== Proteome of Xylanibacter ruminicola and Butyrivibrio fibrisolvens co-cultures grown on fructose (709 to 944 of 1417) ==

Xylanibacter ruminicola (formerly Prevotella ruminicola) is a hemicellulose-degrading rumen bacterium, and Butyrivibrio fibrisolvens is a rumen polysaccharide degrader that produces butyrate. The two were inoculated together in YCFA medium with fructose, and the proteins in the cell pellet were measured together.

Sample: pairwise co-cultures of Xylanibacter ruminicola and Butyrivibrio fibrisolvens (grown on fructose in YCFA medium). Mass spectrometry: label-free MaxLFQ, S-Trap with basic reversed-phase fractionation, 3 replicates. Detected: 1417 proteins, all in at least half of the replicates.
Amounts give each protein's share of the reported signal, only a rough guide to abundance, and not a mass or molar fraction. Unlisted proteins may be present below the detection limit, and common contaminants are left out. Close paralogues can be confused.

* SHI20380.1 – hypothetical protein SAMN02745229_02044 [140 ppm]
* SHI24366.1 – DNA-binding transcriptional regulator, GntR family [140 ppm]
* SHI11586.1 – transcriptional regulator, TetR family [140 ppm]
* SHJ06838.1 – Predicted acetyltransferase [140 ppm]
* SHI28631.1 – peptidyl-tRNA hydrolase, PTH1 family [130 ppm]
* SHI80781.1 – MoxR-like ATPase [130 ppm]
* SHI11286.1 – hypothetical protein SAMN02745229_01479 [130 ppm]
* SHI71044.1 – methylthioribose-1-phosphate isomerase [130 ppm]
* SHH82417.1 – Uracil-DNA glycosylase [130 ppm]
* SHH41431.1 – hypothetical protein SAMN02745229_00382 [130 ppm]
* SHI20664.1 – Uncharacterized protein, UPF0297 family [130 ppm]
* SHH04060.1 – Uncharacterized protein, UPF0160 family [130 ppm]
* SHI82399.1 – xylan 1,4-beta-xylosidase [130 ppm]
* SHI28593.1 – ATPase family associated with various cellular activities (AAA) [130 ppm]
* SHI22971.1 – Holliday junction DNA helicase subunit RuvB [130 ppm]
* SHH69707.1 – protein of unknown function [130 ppm]
* SHI25453.1 – glutamate N-acetyltransferase [130 ppm]
* SHI26989.1 – 23S rRNA (cytosine1962-C5)-methyltransferase [130 ppm]
* SHI24196.1 – alanine racemase [130 ppm]
* SHI12912.1 – 4Fe-4S dicluster domain-containing protein [130 ppm]
* SHI32494.1 – Glycosyltransferase family 10 (fucosyltransferase) C-term [130 ppm]
* SHI28314.1 – Methyltransferase domain-containing protein [130 ppm]
* SHH14251.1 – hypothetical protein SAMN02745229_00341 [130 ppm]
* SHI17585.1 – tRNA threonylcarbamoyladenosine biosynthesis protein TsaE [130 ppm]
* SHI31753.1 – Glycosyltransferase, catalytic subunit of cellulose synthase and poly-beta-1,6-N-acetylglucosamine synthase [130 ppm]
* SHH14493.1 – hypothetical protein SAMN02745229_00347 [130 ppm]
* SHH41887.1 – orotate phosphoribosyltransferase [130 ppm]
* SHI32701.1 – radical SAM additional 4Fe4S-binding SPASM domain-containing protein [130 ppm]
* SHI82102.1 – ribose transport system ATP-binding protein [130 ppm]
* recA – Protein RecA from Xylanibacter ruminicola [130 ppm]
* SHH94175.1 – starch synthase [130 ppm]
* SHH89690.1 – Response regulator receiver domain-containing protein [130 ppm]
* SHI18734.1 – ribose-phosphate pyrophosphokinase [130 ppm]
* SHH03040.1 – preprotein translocase subunit YajC [130 ppm]
* SHI97349.1 – hypothetical protein SAMN02745229_03920 [130 ppm]
* SHH53697.1 – shikimate dehydrogenase [130 ppm]
* SHI03892.1 – dTDP-4-amino-4,6-dideoxygalactose transaminase [130 ppm]
* SHI77936.1 – F-type H+-transporting ATPase subunit gamma [130 ppm]
* SHI52717.1 – phosphate:Na+ symporter [130 ppm]
* SHI92308.1 – homoserine dehydrogenase [120 ppm]
* SHI03297.1 – UDP-glucose 4-epimerase [120 ppm]
* SHI77776.1 – acetolactate synthase, large subunit [120 ppm]
* SHI29034.1 – methionyl aminopeptidase [120 ppm]
* SHI20082.1 – DNA-binding transcriptional regulator, XRE-family HTH domain [120 ppm]
* SHI25052.1 – Acetyltransferase (GNAT) domain-containing protein [120 ppm]
* SHH84405.1 – lactoylglutathione lyase [120 ppm]
* SHI28078.1 – phosphoribosylaminoimidazolecarboxamide formyltransferase / IMP cyclohydrolase [120 ppm]
* SHI25440.1 – N-acetyl-gamma-glutamyl-phosphate reductase [120 ppm]
* SHI17719.1 – histidinol-phosphate aminotransferase [120 ppm]
* SHI97882.1 – penicillin-binding protein 1A [120 ppm]
* SHH48616.1 – 5'-deoxynucleotidase [120 ppm]
* SHH69564.1 – multiple sugar transport system substrate-binding protein [120 ppm]
* SHI29492.1 – raffinose/stachyose/melibiose transport system substrate-binding protein [120 ppm]
* SHH68075.1 – 3'-5' exoribonuclease [120 ppm]
* SHJ01426.1 – polar amino acid transport system ATP-binding protein [120 ppm]
* SHI23039.1 – peptidoglycan glycosyltransferase [120 ppm]
* SHI58950.1 – Ribosomal protein L7Ae [120 ppm]
* SHI11831.1 – hydrogenase nickel incorporation protein HypB [120 ppm]
* SHI25388.1 – peptide chain release factor 1 [120 ppm]
* SHI04039.1 – N-acylneuraminate cytidylyltransferase [120 ppm]
* SHI26117.1 – Signal transduction histidine kinase [120 ppm]
* SHJ06799.1 – hypothetical protein SAMN02745229_04052 [120 ppm]
* SHI21824.1 – L-amino acid N-acyltransferase YncA [120 ppm]
* SHI15396.1 – flagellar biosynthesis protein FlhF [120 ppm]
* SHI03064.1 – Glycosyl transferase family 2 [120 ppm]
* SHI99591.1 – 5'-nucleotidase [120 ppm]
* SHI15358.1 – two-component system, chemotaxis family, sensor kinase CheA [120 ppm]
* SHI04700.1 – zinc-ribbon domain-containing protein [120 ppm]
* SHH48654.1 – L-threonine aldolase [120 ppm]
* SHI13950.1 – [FeFe] hydrogenase, group B1/B3 [120 ppm]
* SHI03214.1 – beta-1,4-mannosyl-glycoprotein beta-1,4-N-acetylglucosaminyltransferase [120 ppm]
* SHH12371.1 – ABC-type glycerol-3-phosphate transport system, substrate-binding protein [120 ppm]
* SHI69635.1 – starch phosphorylase [120 ppm]
* SHI77737.1 – acetolactate synthase, small subunit [120 ppm]
* SHH13006.1 – TPR repeat [120 ppm]
* SHI46663.1 – Uncharacterized conserved protein YgiM, contains N-terminal SH3 domain, DUF1202 family [120 ppm]
* SHI95495.1 – amidophosphoribosyltransferase [120 ppm]
* SHI90332.1 – protein phosphatase [110 ppm]
* SHH69940.1 – carboxynorspermidine decarboxylase [110 ppm]
* SHI59363.1 – peptide chain release factor 3 [110 ppm]
* SHH70512.1 – L-arabinose isomerase [110 ppm]
* SHJ06074.1 – rhamnosyltransferase [110 ppm]
* SHI31401.1 – UDP-glucuronate 4-epimerase [110 ppm]
* SHI15204.1 – cation-transporting ATPase E [110 ppm]
* SHJ04772.1 – ATP-dependent Lon protease [110 ppm]
* SHI84498.1 – 4-hydroxy-3-methylbut-2-enyl diphosphate reductase [110 ppm]
* SHI15515.1 – chemotaxis protein MotA [110 ppm]
* SHJ06878.1 – Acetyltransferase (GNAT) family protein [110 ppm]
* SHI93876.1 – endoglucanase [110 ppm]
* SHH66874.1 – Arginine/lysine/ornithine decarboxylase [110 ppm]
* SHI24512.1 – phenylalanyl-tRNA synthetase, alpha subunit [110 ppm]
* SHI03398.1 – asparagine synthase (glutamine-hydrolysing) [110 ppm]
* SHI25459.1 – N-acetylglutamate kinase [110 ppm]
* SHH41547.1 – FHA domain-containing protein [110 ppm]
* SHH66576.1 – 4-deoxy-L-threo-5-hexosulose-uronate ketol-isomerase [110 ppm]
* SHI84330.1 – transcriptional regulator, TetR family [110 ppm]
* SHI20089.1 – thymidine kinase [110 ppm]
* SHI28057.1 – Macrophage migration inhibitory factor (MIF) [110 ppm]
* SHH83645.1 – polyphosphate kinase [110 ppm]
* SHI98268.1 – GTP-binding protein [110 ppm]
* SHH94044.1 – probable phosphoglycerate mutase [110 ppm]
* SHI93411.1 – Glycosyl hydrolase family 67 N-terminus [110 ppm]
* SHI75641.1 – transcriptional regulator, XRE family [110 ppm]
* SHH82946.1 – anthranilate synthase component 2 [110 ppm]
* SHI35611.1 – multiple sugar transport system substrate-binding protein [110 ppm]
* SHI23218.1 – imidazoleglycerol-phosphate dehydratase [100 ppm]
* SHH04414.1 – alpha-N-arabinofuranosidase [100 ppm]
* SHI03957.1 – ABC-type multidrug transport system, ATPase and permease component [100 ppm]
* SHI42288.1 – oligopeptide transport system ATP-binding protein [100 ppm]
* SHI11478.1 – Predicted transcriptional regulator [100 ppm]
* SHI23138.1 – DNA gyrase subunit A [100 ppm]
* SHI28302.1 – Glycosyltransferase, GT2 family [100 ppm]
* SHH03364.1 – hypothetical protein SAMN02745229_00047 [100 ppm]
* SHI39675.1 – Formiminotetrahydrofolate cyclodeaminase [100 ppm]
* SHI18241.1 – Putative aminopeptidase FrvX [100 ppm]
* SHH94113.1 – tRNA pseudouridine38-40 synthase [100 ppm]
* SHH68815.1 – 3-methyl-2-oxobutanoate hydroxymethyltransferase [100 ppm]
* SHI11772.1 [100 ppm]
* SHI15166.1 – 23S rRNA pseudouridine2604 synthase [100 ppm]
* SHI52949.1 – HDIG domain-containing protein/prepilin-type processing-associated H-X9-DG domain-containing protein [100 ppm]
* SHI11967.1 – protein of unknown function [100 ppm]
* SHI03142.1 – Radical SAM superfamily enzyme YgiQ, UPF0313 family [100 ppm]
* SHJ04655.1 – Transglutaminase-like superfamily protein [100 ppm]
* SHJ09866.1 – exodeoxyribonuclease-3 [100 ppm]
* SHI82355.1 – Predicted phospholipase, patatin/cPLA2 family [100 ppm]
* SHH48863.1 – glycerol-3-phosphate dehydrogenase (NAD(P)+) [100 ppm]
* SHI99385.1 – hypothetical protein SAMN02745229_03947 [100 ppm]
* SHI90616.1 – uridine kinase [100 ppm]
* SHI13530.1 – Helix-turn-helix [100 ppm]
* SHI12742.1 – Chromosome segregation protein Spo0J, contains ParB-like nuclease domain [100 ppm]
* SHH52500.1 – ATP-binding cassette, subfamily B [100 ppm]
* SHI03593.1 – Glycosyltransferase involved in cell wall bisynthesis [100 ppm]
* SHI56149.1 – ribosome-associated protein [100 ppm]
* SHH48091.1 – hypothetical protein SAMN02745229_00543 [100 ppm]
* SHI96814.1 – chromosome partitioning protein [99 ppm]
* SHH55648.1 – beta-glucosidase [99 ppm]
* SHH68513.1 – fructokinase [99 ppm]
* SHI43040.1 – putative aldouronate transport system substrate-binding protein [99 ppm]
* SHI20349.1 – Capsular polysaccharide biosynthesis protein [98 ppm]
* SHH92857.1 – hypothetical protein SAMN02745229_01197 [98 ppm]
* SHI84769.1 – electron transport complex protein RnfD [98 ppm]
* SHI15297.1 – RNA polymerase sigma factor for flagellar operon FliA [98 ppm]
* SHI15235.1 – septum site-determining protein MinC [98 ppm]
* SHJ01334.1 – tRNA-specific 2-thiouridylase [98 ppm]
* SHI29135.1 – SH3 domain-containing protein [98 ppm]
* SHH94361.1 – nicotinamide-nucleotide amidase [98 ppm]
* SHH41470.1 – hypothetical protein SAMN02745229_00383 [97 ppm]
* SHI93370.1 – alpha-N-arabinofuranosidase [97 ppm]
* SHH54163.1 – UDP-N-acetylmuramoylalanine--D-glutamate ligase [96 ppm]
* SHJ06167.1 – hypothetical protein SAMN02745229_04046 [96 ppm]
* SHH89950.1 – small GTP-binding protein domain-containing protein [96 ppm]
* SHI72715.1 – hypothetical protein SAMN02745229_03529 [96 ppm]
* SHI18551.1 – 2',3'-cyclic-nucleotide 2'-phosphodiesterase / 3'-nucleotidase [95 ppm]
* SHH42638.1 – DNA polymerase I [95 ppm]
* SHI11162.1 – protein-tyrosine phosphatase [95 ppm]
* SHI74787.1 – putative ABC transport system ATP-binding protein [95 ppm]
* SHH04570.1 – hypothetical protein SAMN02745229_00079 [95 ppm]
* SHH93109.1 – hypothetical protein SAMN02745229_01207 [95 ppm]
* SHI43775.1 – 1-acyl-sn-glycerol-3-phosphate acyltransferase [94 ppm]
* SHI29737.1 – alpha-L-fucosidase [94 ppm]
* SHI61943.1 – xylulokinase [94 ppm]
* SHH94127.1 – transcription termination factor Rho [94 ppm]
* SHJ04542.1 – Uncharacterized protein YPO0396 [93 ppm]
* SHH94493.1 – hypothetical protein SAMN02745229_01273 [93 ppm]
* SHJ11854.1 – methyl-accepting chemotaxis protein [93 ppm]
* SHH02806.1 – 1,4-alpha-glucan branching enzyme [92 ppm]
* SHH03162.1 – chorismate synthase [92 ppm]
* SHH94243.1 – Predicted component of the ribosome quality control (RQC) complex, YloA/Tae2 family, contains fibronectin-binding (FbpA) and DUF814 domains [92 ppm]
* SHH03514.1 – phosphate starvation-inducible protein PhoH [92 ppm]
* SHI13586.1 – DNA helicase-2 / ATP-dependent DNA helicase PcrA [91 ppm]
* SHH52133.1 – histidinol-phosphatase (PHP family) [91 ppm]
* SHI20620.1 – ribonuclease J [91 ppm]
* SHI23224.1 – phosphoribosyl-ATP pyrophosphatase /phosphoribosyl-AMP cyclohydrolase [91 ppm]
* SHI59729.1 – 1-deoxy-D-xylulose-5-phosphate synthase [91 ppm]
* SHI23152.1 – Phosphopantetheine adenylyltransferase [91 ppm]
* SHI04368.1 – UDP-N-acetylmuramate--alanine ligase [91 ppm]
* SHH88659.1 – tRNA-2-methylthio-N6-dimethylallyladenosine synthase [91 ppm]
* SHI92754.1 – 4-alpha-glucanotransferase [91 ppm]
* SHI28400.1 – CDP-glucose 4,6-dehydratase [90 ppm]
* SHH69474.1 – Pyridoxamine 5'-phosphate oxidase [89 ppm]
* SHI22243.1 – hypothetical protein SAMN02745229_02162 [89 ppm]
* SHI28085.1 – IMP cyclohydrolase [89 ppm]
* SHH84378.1 – NAD(P)H dehydrogenase (quinone) [89 ppm]
* SHH92903.1 – hypothetical protein SAMN02745229_01199 [89 ppm]
* SHI17699.1 – LacI family transcriptional regulator [89 ppm]
* SHH88752.1 – Cystathionine beta-lyase family protein involved in aluminum resistance [88 ppm]
* SHI61891.1 – L-ribulose-5-phosphate 4-epimerase [88 ppm]
* SHH13385.1 – ADP-ribose pyrophosphatase [88 ppm]
* SHI15216.1 – cell division topological specificity factor [88 ppm]
* SHI31614.1 – mannose-1-phosphate guanylyltransferase [88 ppm]
* SHI46116.1 – D-methionine transport system ATP-binding protein [87 ppm]
* SHI18358.1 – simple sugar transport system permease protein [87 ppm]
* SHI39334.1 – ABC-2 type transport system ATP-binding protein [87 ppm]
* SHI26302.1 – hypothetical protein SAMN02745229_02553 [86 ppm]
* SHH57962.1 – Galactose mutarotase [86 ppm]
* SHI90422.1 – ribosome biogenesis GTPase [85 ppm]
* SHH11288.1 – Methyltransferase domain-containing protein [85 ppm]
* SHI52050.1 – UDP-N-acetylmuramate dehydrogenase [85 ppm]
* SHI19987.1 – LacI family transcriptional regulator [85 ppm]
* SHI29681.1 – beta-glucosidase [85 ppm]
* SHH88580.1 – glycogen operon protein [85 ppm]
* SHI13559.1 – hypothetical protein SAMN02745229_01626 [85 ppm]
* SHI29250.1 – 5-bromo-4-chloroindolyl phosphate hydrolysis protein [84 ppm]
* SHI13248.1 – HPr Serine kinase C-terminal domain-containing protein [84 ppm]
* SHI95698.1 – glutamate synthase (NADPH/NADH) small chain [84 ppm]
* SHI88663.1 – UDP-2-acetamido-2,6-beta-L-arabino-hexul-4-ose reductase [84 ppm]
* SHI25858.1 – fumarate hydratase subunit alpha [84 ppm]
* SHI47148.1 – putative hydrolase of the HAD superfamily [83 ppm]
* SHI82930.1 – Glycosyl hydrolases family 43 [83 ppm]
* SHI03760.1 – putative hydrolase of the HAD superfamily [83 ppm]
* SHH44557.1 – Flavin reductase like domain-containing protein [83 ppm]
* SHH85849.1 – Endo-1,4-beta-xylanase, GH35 family [83 ppm]
* SHI90019.1 – single-stranded-DNA-specific exonuclease [83 ppm]
* SHI24479.1 – phenylacetate-CoA ligase [83 ppm]
* SHI27125.1 – methionyl aminopeptidase [83 ppm]
* SHH89231.1 – Sugar kinase of the NBD/HSP70 family, may contain an N-terminal HTH domain [82 ppm]
* SHI27696.1 – phosphoribosylaminoimidazole-succinocarboxamide synthase [82 ppm]
* SHH68683.1 – tRNA (cytidine/uridine-2'-O-)-methyltransferase [82 ppm]
* SHI16014.1 – Uncharacterized membrane protein [82 ppm]
* SHI97964.1 – putative ATPase [82 ppm]
* SHH83542.1 – chorismate mutase [82 ppm]
* SHJ07763.1 – Methyltransferase domain-containing protein [82 ppm]
* SHI36380.1 – pyrroline-5-carboxylate reductase [81 ppm]
* SHH03328.1 – hypothetical protein SAMN02745229_00046 [81 ppm]
* SHI36343.1 – RNA methyltransferase, TrmH family [81 ppm]
* SHI76335.1 – Cytidylate kinase [81 ppm]
* SHI45796.1 – tRNA(Ile)-lysidine synthase TilS/MesJ [81 ppm]
* SHI45607.1 – sulfate permease, SulP family [81 ppm]
* SHI56557.1 – tRNA uridine 5-carboxymethylaminomethyl modification enzyme [80 ppm]
* SHI25265.1 – uncharacterized protein, PH0010 family/AmmeMemoRadiSam system protein A/AmmeMemoRadiSam system protein B [80 ppm]
* SHH87936.1 – MutS domain V [80 ppm]
* SHI18262.1 – hypothetical protein SAMN02745229_01900 [80 ppm]
* SHI95531.1 – Ca-activated chloride channel family protein [79 ppm]
* SHH48393.1 – ribosome biogenesis GTPase A [79 ppm]
* SHI25992.1 – cysteine desulfurase / selenocysteine lyase [79 ppm]
* SHI32436.1 – ABC-type multidrug transport system, ATPase and permease component [79 ppm]